## Winged helix-turn-helix domain-containing protein (5576007), Aedes aegypti [A0A0P6IX67]

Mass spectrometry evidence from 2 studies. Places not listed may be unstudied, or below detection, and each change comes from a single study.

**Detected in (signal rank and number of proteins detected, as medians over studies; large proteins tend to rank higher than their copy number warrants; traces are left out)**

  Aag-2 cells (Aedes aegypti with Chikungunya virus)	rank 540 of 1300 (1 study)
  Aag-2 cells	rank 630 of 1400 (1 study)
  testis (Aedes aegypti with Wolbachia pipientis)	rank 1500 of 2400 (1 study)